Arabidopsis thaliana At3g54400 Peptidase A1 domain-containing protein

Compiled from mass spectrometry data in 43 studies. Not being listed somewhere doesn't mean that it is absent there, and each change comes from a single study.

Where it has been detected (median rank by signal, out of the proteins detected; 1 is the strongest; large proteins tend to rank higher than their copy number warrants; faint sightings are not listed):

• shoot: rank 230 of 4800 (4 studies, 16 to 370)
• root: rank 300 of 6600 (5 studies, 79 to 890)
• rosette: rank 340 of 3100 (4 studies, 240 to 590)
• seed: rank 200 of 1000 (1 study)
• whole plant: rank 430 of 4500 (4 studies, 400 to 1200)
• seedling: rank 440 of 4000 (13 studies, middle half 270 to 520)
• dry seed: rank 380 of 2800 (1 study)
• seedling (Arabidopsis thaliana with Actinacidiphila cocklensis): rank 380 of 2400 (1 study)
• seedling (Arabidopsis thaliana with Actinacidiphila bryophytorum): rank 410 of 2400 (1 study)
• leaf: rank 530 of 2900 (8 studies, middle half 290 to 850)
• leaf epidermis (Arabidopsis thaliana with Fusarium graminearum): rank 940 of 3600 (1 study)
• leaf epidermis: rank 1000 of 3700 (1 study)
• embryo: rank 1100 of 1900 (1 study)
• cell suspension culture: rank 3200 of 4800 (1 study)

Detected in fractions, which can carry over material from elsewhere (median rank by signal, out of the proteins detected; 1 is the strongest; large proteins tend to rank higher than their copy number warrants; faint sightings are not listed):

• rosette, apoplast: rank 6 of 820 (1 study)
• leaf, cell wall: rank 390 of 2300 (1 study)
• hypocotyl, cytosol: rank 640 of 2900 (1 study)
• leaf, membranes: rank 660 of 2600 (1 study)

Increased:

• leaves of hydroponically grown Arabidopsis thaliana plants carrying dexamethasone-inducible Agrobacterium ipt (DEX:IPT) | cold (5 °C, 7 days) in the dark vs 20 °C at standard light, both with dexamethasone | 1.9-fold
• apoplastic cell wall-associated proteins extracted with CaCl2 from rosettes of Arabidopsis thaliana accession Col-0 | cold acclimation vs non-acclimated | 1.5-fold (n=4)
• Arabidopsis thaliana cell suspension cultures | light-grown vs dark-grown | 12-fold (n=4)

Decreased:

• rosette leaves of Arabidopsis thaliana Col-0 plants | combined high light and chilling stress (72 h) vs control conditions, in Col-0 | 1.6-fold (n=3)
• Arabidopsis thaliana Col-0 plants | nitrogen starvation vs control with nitrogen | 3.3-fold (n=4)
• Arabidopsis thaliana plants | nitrogen starvation vs control with nitrogen, in atg5 knockout | 4.7-fold (n=4)
• Arabidopsis thaliana plants | nitrogen starvation vs control with nitrogen, in atg7 knockout | 4.1-fold (n=4)
• Arabidopsis thaliana plants | nitrogen starvation vs control with nitrogen, in atg8 nine-gene mutant | 3.5-fold (n=4)